Equus caballus HDHD2 (haloacid dehalogenase-like hydrolase domain containing 2)

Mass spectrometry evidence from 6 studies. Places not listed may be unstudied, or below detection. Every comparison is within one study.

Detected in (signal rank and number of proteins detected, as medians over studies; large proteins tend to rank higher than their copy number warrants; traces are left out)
* right atrium — #410 of 3900 (2 studies, 350 to 460)
* left ventricle — #420 of 3600 (2 studies, 340 to 500)
* right ventricle — #530 of 4600 (1 study)
* left atrium — #460 of 3100 (3 studies, 360 to 510)
* endometrium — #1200 of 2000 (1 study)
* articular cartilage — #1500 of 3000 (1 study)
* superficial digital flexor tendon — #2800 of 4600 (1 study)